Title: LPS-induced proteome changes in control-edited mouse RAW264.7 macrophages (rows 1–317 of 634)

RAW264.7 mouse macrophages carrying a doxycycline-inducible Cas9 and a control guide RNA against the ROSA26 safe-harbour locus were stimulated with bacterial lipopolysaccharide (LPS) or left untreated. LPS signals through TLR4 to induce inflammatory genes and, via autocrine type I interferon, a broad set of interferon-stimulated genes.

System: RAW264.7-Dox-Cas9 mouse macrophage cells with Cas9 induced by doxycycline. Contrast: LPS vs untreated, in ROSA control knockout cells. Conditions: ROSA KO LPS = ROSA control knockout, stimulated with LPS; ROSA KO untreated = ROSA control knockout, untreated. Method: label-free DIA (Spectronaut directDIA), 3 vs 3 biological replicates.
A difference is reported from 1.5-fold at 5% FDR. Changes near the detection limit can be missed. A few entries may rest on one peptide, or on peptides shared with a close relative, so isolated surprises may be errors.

Of 5992 proteins compared, 297 were higher and 337 lower in “ROSA KO LPS” than in “ROSA KO untreated”.

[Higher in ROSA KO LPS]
gene_name,protein_name,fold
Acod1,Cis-aconitate decarboxylase,36×
Isg20,Interferon-stimulated gene 20 kDa protein,27×
Oasl2,2'-5'-oligoadenylate synthase-like protein 2,25×
Gbp1,Guanylate-binding protein 1,22×
Ifi202,Interferon-activable protein 202,20×
Cebpd,CCAAT/enhancer-binding protein delta,19×
Pyhin1,Pyrin and HIN domain-containing protein 1,15×
Rsad2,S-adenosylmethionine-dependent nucleotide dehydratase RSAD2,14×
Msr1,Macrophage scavenger receptor types I and II,13×
Siglec1,Sialoadhesin,13×
Ifit3,Interferon-induced protein with tetratricopeptide repeats 3,12×
Gbp3,Guanylate-binding protein 3,12×
Ifi214,Pyrin and HIN domain-containing protein 1-like,11×
Isg15,Ubiquitin-like protein ISG15,11×
Nos2,"Nitric oxide synthase, inducible",10×
Ifit1,Antiviral innate immune response effector IFIT1,10×
Cmpk2,"UMP-CMP kinase 2, mitochondrial",10×
Gbp9,Guanylate-binding protein 9,9.5×
Ier3,Radiation-inducible immediate-early gene IEX-1,9.4×
Ifit2,Interferon-induced protein with tetratricopeptide repeats 2,8.8×
Zbp1,Z-DNA-binding protein 1,8.7×
Apol9a,Apol9a protein,8.7×
Il1a,Interleukin-1 alpha,8.6×
Gbp7,Guanylate-binding protein 7,8.4×
Odc1,Ornithine decarboxylase,8.3×
Ifi211,Interferon-activable protein 211,7.7×
Igtp,Immunity-related GTPase family M protein 3,7.4×
Ifih1,Interferon-induced helicase C domain-containing protein 1,7.2×
Fcgr4,Low affinity immunoglobulin gamma Fc region receptor III-A,6.8×
Herc6,E3 ISG15--protein ligase Herc6,6.7×
Fabp4,"Fatty acid-binding protein, adipocyte",6.5×
Stat2,Signal transducer and activator of transcription 2,6.2×
Lonrf1,LON peptidase N-terminal domain and RING finger protein 1,6.2×
Marcksl1,MARCKS-related protein,6.1×
Ptgs2,Prostaglandin G/H synthase 2,6×
Traf1,TNF receptor-associated factor 1,5.9×
Ifi204,Interferon-activable protein 204,5.7×
Lgals9,Galectin-9,5.6×
Sp100,Nuclear autoantigen Sp-100,5.6×
Gbp4,Guanylate-binding protein 4,5.5×
C3ar1,C3a anaphylatoxin chemotactic receptor,5.4×
Klhdc10,Kelch domain-containing protein 10,5.4×
Cstdc4,Cystatin domain-containing 4,5.4×
Gvin1,Interferon-induced very large GTPase 1,5.3×
Slfn5,Schlafen family member 5,5.2×
Bst2,Bone marrow stromal antigen 2,5×
Kctd12,BTB/POZ domain-containing protein KCTD12,5×
Parp14,Protein mono-ADP-ribosyltransferase PARP14,5×
Phf11,PHD finger protein 11,4.9×
Trex1,Three-prime repair exonuclease 1,4.9×
Ube2l6,Ubiquitin/ISG15-conjugating enzyme E2 L6,4.9×
Ifi44,Interferon-induced protein 44,4.9×
H2-T23,"H-2 class I histocompatibility antigen, D-37 alpha chain",4.8×
Trafd1,TRAF-type zinc finger domain-containing protein 1,4.7×
Gpr84,G-protein coupled receptor 84,4.6×
Trim21,E3 ubiquitin-protein ligase TRIM21,4.6×
Clec4d,C-type lectin domain family 4 member D,4.5×
Serpine1,Plasminogen activator inhibitor 1,4.5×
Slc15a3,Solute carrier family 15 member 3,4.4×
Samd9l,Sterile alpha motif domain-containing protein 9-like,4.3×
Sp110,Sp110 nuclear body protein,4.3×
Slc11a2,Natural resistance-associated macrophage protein 2,4.3×
Clcnka,Chloride channel protein ClC-Ka,4.2×
Ikbke,Inhibitor of nuclear factor kappa-B kinase subunit epsilon,4.1×
Rnf213,E3 ubiquitin-protein ligase RNF213,4.1×
Il18,Interleukin-18,4.1×
Epsti1,Epithelial-stromal interaction protein 1,4×
Stat1,Signal transducer and activator of transcription 1,4×
Gbp2,Guanylate-binding protein 2,4×
Cd40,Tumor necrosis factor receptor superfamily member 5,3.9×
Ifi203,Interferon-activable protein 203,3.9×
Ifi47,GTP-binding protein,3.9×
Ifi44l,Interferon-induced protein 44-like,3.9×
Dhx58,ATP-dependent RNA helicase DHX58,3.9×
Galnt4,Polypeptide N-acetylgalactosaminyltransferase 4,3.8×
Fosl1,Fos-related antigen 1,3.8×
Nfkbib,NF-kappa-B inhibitor beta,3.8×
Oaz1,Ornithine decarboxylase antizyme 1,3.8×
Helz2,3'-5' exoribonuclease HELZ2,3.7×
Usp18,Ubl carboxyl-terminal hydrolase 18,3.7×
Phf11b,PHD finger protein 11B,3.6×
Tap1,Antigen peptide transporter 1,3.6×
Clec4e,C-type lectin domain family 4 member E,3.6×
Daxx,Death domain-associated protein 6,3.6×
Upp1,Uridine phosphorylase 1,3.6×
Lgals8,Galectin-8,3.5×
Tgtp2/Tgtp1,T-cell-specific guanine nucleotide triphosphate-binding protein 2,3.5×
Mustn1,Musculoskeletal embryonic nuclear protein 1,3.5×
Dtx3l,E3 ubiquitin-protein ligase DTX3L,3.4×
Calcrl,Calcitonin gene-related peptide type 1 receptor,3.3×
Irgm1,Immunity-related GTPase family M protein 1,3.2×
Nlrp3,"NACHT, LRR and PYD domains-containing protein 3",3.1×
Uba7,Ubiquitin-like modifier-activating enzyme 7,3.1×
Ehd1,EH domain-containing protein 1,3.1×
Glrx,Glutaredoxin-1,3.1×
Itga5,Integrin alpha-5,3.1×
Nmi,N-myc-interactor,3.1×
Ifi207,Interferon-activated gene 207,3.1×
Tap2,Antigen peptide transporter 2,3×
Pml,Protein PML,3×
Parp10,Protein mono-ADP-ribosyltransferase PARP10,3×
Ifi35,Interferon-induced 35 kDa protein homolog,3×
Slfn2,Schlafen family member 2,3×
Parp9,Protein mono-ADP-ribosyltransferase PARP9,2.9×
C130026I21Rik,RIKEN cDNA C130026I21 gene,2.9×
Rigi,Antiviral innate immune response receptor RIG-I,2.9×
Enpp4,Bis(5'-adenosyl)-triphosphatase enpp4,2.9×
Itpripl2,"Inositol 1,4,5-trisphosphate receptor-interacting protein-like 2",2.9×
Cpd,Carboxypeptidase D,2.9×
Tpst1,Protein-tyrosine sulfotransferase 1,2.8×
Mndal,Myeloid cell nuclear differentiation antigen-like protein,2.8×
Oas1g,2'-5' oligoadenylate synthase,2.8×
Sp140,Sp140 nuclear body protein,2.8×
Tnfrsf26,Tumor necrosis factor receptor superfamily member 26,2.8×
Gk,Glycerol kinase,2.8×
Mlkl,Mixed lineage kinase domain-like protein,2.7×
Tor3a,Torsin-3A,2.7×
Ccdc186,Coiled-coil domain-containing protein 186,2.7×
Krcc1,Lysine-rich coiled-coil protein 1,2.6×
Oas2,2'-5'-oligoadenylate synthase 2,2.6×
Lilrb4a,Leukocyte immunoglobulin-like receptor subfamily B member 4A,2.6×
Tlr3,Toll-like receptor 3,2.6×
Parp12,Protein mono-ADP-ribosyltransferase PARP12,2.6×
Hck,Tyrosine-protein kinase HCK,2.5×
Slc31a2,Protein SLC31A2,2.5×
H2-L,"H-2 class I histocompatibility antigen, L-D alpha chain",2.5×
Slc11a1,Natural resistance-associated macrophage protein 1,2.5×
Oasl1,2'-5'-oligoadenylate synthase-like protein 1,2.5×
Slc39a1,Zinc transporter ZIP1,2.5×
Trim14,Tripartite motif-containing protein 14,2.4×
Alas1,"5-aminolevulinate synthase, non-specific, mitochondrial",2.4×
Nckap5l,Nck-associated protein 5-like,2.4×
Ccnd3,G1/S-specific cyclin-D3,2.4×
Ifitm3,Interferon-induced transmembrane protein 3,2.4×
Xaf1,XIAP-associated factor 1,2.4×
Spire2,Protein spire homolog 2,2.4×
Ell2,RNA polymerase II elongation factor ELL2,2.3×
Plscr3,Phospholipid scramblase 3,2.3×
Spp1,Osteopontin,2.3×
Sqstm1,Sequestosome-1,2.3×
Samhd1,Deoxynucleoside triphosphate triphosphohydrolase SAMHD1,2.3×
Pnp,Purine nucleoside phosphorylase,2.2×
Adam8,Disintegrin and metalloproteinase domain-containing protein 8,2.2×
Mov10,Putative helicase MOV-10,2.2×
Fndc3a,Fibronectin type-III domain-containing protein 3A,2.1×
Tlr9,Toll-like receptor 9,2.1×
Bcar3,Breast cancer anti-estrogen resistance protein 3 homolog,2.1×
Lgals3bp,Galectin-3-binding protein,2.1×
Tnip1,TNFAIP3-interacting protein 1,2.1×
Nadk,NAD kinase,2.1×
Tapbp,Tapasin,2.1×
Eif2ak2,"Interferon-induced, double-stranded RNA-activated protein kinase",2.1×
Fam241a,Uncharacterized protein FAM241A,2.1×
Rab11fip1,Rab11 family-interacting protein 1,2.1×
Fcgr1,High affinity immunoglobulin gamma Fc receptor I,2×
Nus1,Dehydrodolichyl diphosphate synthase complex subunit Nus1,2×
Psmb10,Proteasome subunit beta type-10,2×
Bcl2l1,Bcl-2-like protein 1,2×
Stk10,Serine/threonine-protein kinase 10,2×

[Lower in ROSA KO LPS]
gene_name,name,fold
Plk1,Serine/threonine-protein kinase PLK1,15×
Nuf2,Kinetochore protein Nuf2,8.3×
Tk1,"Thymidine kinase, cytosolic",7.1×
Elof1,Transcription elongation factor 1 homolog,6.6×
Cenpn,Centromere protein N,6.2×
Kif22,Kinesin-like protein KIF22,5.3×
Frmd4a,FERM domain-containing protein 4A,5.1×
Cdca8,Borealin,4.8×
Spc25,Kinetochore protein Spc25,4.5×
Ripor1,Rho family-interacting cell polarization regulator 1,4.3×
Psrc1,Proline/serine-rich coiled-coil protein 1,4.3×
Phf10,PHD finger protein 10,4.3×
Rad54l,DNA repair and recombination protein RAD54-like,4.3×
Cenpa,Histone H3-like centromeric protein A,4.2×
Ndc80,Kinetochore protein NDC80 homolog,4.2×
Sestd1,SEC14 domain and spectrin repeat-containing protein 1,4.1×
Scel,Sciellin,4×
Hps6,BLOC-2 complex member HPS6,3.9×
Ect2,Protein ECT2,3.9×
Pip5k1c,Phosphatidylinositol 4-phosphate 5-kinase type-1 gamma,3.9×
Suv39h1,Histone-lysine N-methyltransferase SUV39H1,3.7×
Cdca5,Sororin,3.7×
Gm11214,Predicted gene 11214,3.7×
Mis12,Protein MIS12 homolog,3.7×
Siva1,Apoptosis regulatory protein Siva,3.6×
Mcm10,Protein MCM10 homolog,3.3×
Mki67,Proliferation marker protein Ki-67,3.3×
Gpx4,Phospholipid hydroperoxide glutathione peroxidase GPX4,3.2×
Kif2c,Kinesin-like protein KIF2C,3.2×
Ska2,SKA complex subunit 2,3.2×
Fancd2,Fanconi anemia group D2 protein homolog,3.2×
Thtpa,Thiamine-triphosphatase,3.2×
Aurkb,Aurora kinase B,3.2×
Hjurp,Holliday junction recognition protein,3.2×
Pdcd4,Programmed cell death protein 4,3.2×
Racgap1,Rac GTPase-activating protein 1,3.2×
Wdr76,WD repeat-containing protein 76,3.1×
Cks2,Cyclin-dependent kinases regulatory subunit 2,3.1×
Scrn2,Secernin-2,3.1×
Ttk,Dual specificity protein kinase TTK,3.1×
Napsa,Napsin-A,3×
Atp1a4,Sodium/potassium-transporting ATPase subunit alpha-4,3×
Pfdn4,Prefoldin subunit 4,3×
Elf2,ETS-related transcription factor Elf-2,2.9×
Fancg,Fanconi anemia group G protein homolog,2.9×
Cdca2,Cell division cycle-associated protein 2,2.8×
Rnf168,E3 ubiquitin-protein ligase RNF168,2.8×
Tacc3,Transforming acidic coiled-coil-containing protein 3,2.8×
Ube2c,Ubiquitin-conjugating enzyme E2 C,2.8×
Prc1,Protein regulator of cytokinesis 1,2.8×
Slc43a2,Large neutral amino acids transporter small subunit 4,2.8×
Top2a,DNA topoisomerase 2-alpha,2.8×
Rad51,DNA repair protein RAD51 homolog 1,2.8×
Gmnn,Geminin,2.8×
Golt1b,Vesicle transport protein GOT1B,2.7×
Spc24,Kinetochore protein Spc24,2.7×
Cenpe,Centromere-associated protein E,2.7×
Cks1b,Cyclin-dependent kinases regulatory subunit 1,2.7×
Cd276,CD276 antigen,2.7×
Ctc1,CST complex subunit CTC1,2.7×
Maz,Myc-associated zinc finger protein,2.6×
Tpx2,Targeting protein for Xklp2,2.6×
Knstrn,Small kinetochore-associated protein,2.6×
H1-2,Histone H1.2,2.6×
Chtf8,Chromosome transmission fidelity protein 8 homolog,2.6×
Cox17,Cytochrome c oxidase copper chaperone,2.6×
Hic2,Hypermethylated in cancer 2 protein,2.6×
Kif20a,Kinesin-like protein KIF20A,2.6×
Sdhc,"Succinate dehydrogenase cytochrome b560 subunit, mitochondrial",2.6×
Anln,Anillin,2.6×
Ranbp3l,Ran-binding protein 3-like,2.6×
Nek6,Serine/threonine-protein kinase Nek6,2.5×
Zmym1,"Zinc finger, MYM domain-containing 1",2.5×
Tab2,TGF-beta-activated kinase 1 and MAP3K7-binding protein 2,2.5×
Card11,Caspase recruitment domain-containing protein 11,2.5×
Samd1,Sterile alpha motif domain-containing protein 1,2.5×
Ssna1,Microtubule nucleation factor SSNA1,2.5×
Slc5a3,Sodium/myo-inositol cotransporter,2.5×
Kif11,Kinesin-like protein KIF11,2.5×
Cit,Citron Rho-interacting kinase,2.4×
Pcif1,mRNA (2'-O-methyladenosine-N(6)-)-methyltransferase,2.4×
Mtnd1,NADH-ubiquinone oxidoreductase chain 1,2.4×
Mtch1,Mitochondrial carrier homolog 1,2.4×
Ccna2,Cyclin-A2,2.4×
Bub1,Mitotic checkpoint serine/threonine-protein kinase BUB1,2.4×
Bard1,BRCA1-associated RING domain protein 1,2.4×
Ddx11,ATP-dependent DNA helicase DDX11,2.4×
Bub1b,Mitotic checkpoint serine/threonine-protein kinase BUB1 beta,2.4×
Rnaseh2b,Ribonuclease H2 subunit B,2.4×
Gins4,DNA replication complex GINS protein SLD5,2.3×
Sh2b2,SH2B adapter protein 2,2.3×
Nusap1,Nucleolar and spindle-associated protein 1,2.3×
Ska3,SKA complex subunit 3,2.3×
Ccnb1,G2/mitotic-specific cyclin-B1,2.3×
Zfand2b,AN1-type zinc finger protein 2B,2.3×
Nsmce3,Non-structural maintenance of chromosomes element 3 homolog,2.3×
Pmf1,Polyamine-modulated factor 1,2.3×
Ptpn18,Tyrosine-protein phosphatase non-receptor type 18,2.2×
Eif1b,Eukaryotic translation initiation factor 1b,2.2×
Crip1,Cysteine-rich protein 1,2.2×
Rccd1,RCC1 domain-containing protein 1,2.2×
Tbc1d4,TBC1 domain family member 4,2.2×
Xdh,Xanthine dehydrogenase/oxidase,2.2×
Lrrc25,Leucine-rich repeat-containing protein 25,2.2×
Prkag2,5'-AMP-activated protein kinase subunit gamma-2,2.2×
Cep41,Centrosomal protein of 41 kDa,2.2×
Kpna2,Importin subunit alpha-1,2.2×
Rasal1,RasGAP-activating-like protein 1,2.2×
Rad51ap1,RAD51-associated protein 1,2.2×
Dap,Death-associated protein 1,2.2×
Dstyk,Dual serine/threonine and tyrosine protein kinase,2.2×
Sirt5,"NAD-dependent protein deacylase sirtuin-5, mitochondrial",2.1×
Acot13,Acyl-coenzyme A thioesterase 13,2.1×
Impa2,Inositol monophosphatase 2,2.1×
Kif14,Kinesin-like protein KIF14,2.1×
Pole4,DNA polymerase epsilon subunit 4,2.1×
Cdc20,Cell division cycle protein 20 homolog,2.1×
Pank2,"Pantothenate kinase 2, mitochondrial",2.1×
Prr11,Proline-rich protein 11,2.1×
Lpl,Lipoprotein lipase,2.1×
Cep131,Centrosomal protein of 131 kDa,2.1×
Zwilch,Protein zwilch homolog,2.1×
Topbp1,DNA topoisomerase 2-binding protein 1,2.1×
Znf655,Zinc finger protein 655,2.1×
Ppm1h,Protein phosphatase 1H,2.1×
Hells,Lymphocyte-specific helicase,2.1×
Trappc13,Trafficking protein particle complex subunit 13,2.1×
Arrb1,Beta-arrestin-1,2×
Mef2d,Myocyte-specific enhancer factor 2D,2×
Kif4,Chromosome-associated kinesin KIF4,2×
Nsl1,Kinetochore-associated protein NSL1 homolog,2×
Hmmr,Hyaluronan mediated motility receptor,2×
Pbk,Lymphokine-activated killer T-cell-originated protein kinase,2×
Pbx3/Pbx2,Pre-B-cell leukemia transcription factor 3,2×
Trappc5,Trafficking protein particle complex subunit 5,2×
Ncapg2,Condensin-2 complex subunit G2,2×
Fads1,Acyl-CoA (8-3)-desaturase,2×
Pol,Retrovirus-related Pol polyprotein,2×
Kif23,Kinesin-like protein KIF23,2×
Apbb2,Amyloid beta precursor protein binding family B member 2,2×
Dsn1,Kinetochore-associated protein DSN1 homolog,2×
Cdc45,Cell division control protein 45 homolog,2×
Purb,Transcriptional regulator protein Pur-beta,2×
Cbx6,Chromobox protein homolog 6,2×
Arid3a,AT-rich interactive domain-containing protein 3A,2×
Mnd1,Meiotic nuclear division protein 1 homolog,2×
Sppl2a,Signal peptide peptidase-like 2A,2×
Ptp4a1,Protein tyrosine phosphatase type IVA 1,2×
Mitf,Microphthalmia-associated transcription factor,1.9×
Pnpo,Pyridoxine-5'-phosphate oxidase,1.9×
Zfand1,AN1-type zinc finger protein 1,1.9×
Chek1,Serine/threonine-protein kinase Chk1,1.9×
Incenp,Inner centromere protein,1.9×
Cip2a,Protein CIP2A,1.9×
Chtf18,Chromosome transmission fidelity protein 18 homolog,1.9×
Nek4,Serine/threonine-protein kinase Nek4,1.9×
H1-5,Histone H1.5,1.9×
Tpmt,Thiopurine S-methyltransferase,1.9×

Increases are dominated by interferon-stimulated proteins (Isg15, Ifit1-3, Oasl2, Rsad2, guanylate-binding proteins) and classic inflammatory macrophage enzymes such as Acod1 and Nos2. Decreases centre on mitosis and DNA replication, including Plk1, Ki-67, the NDC80 kinetochore complex and Mcm10, in line with LPS slowing proliferation of these cells.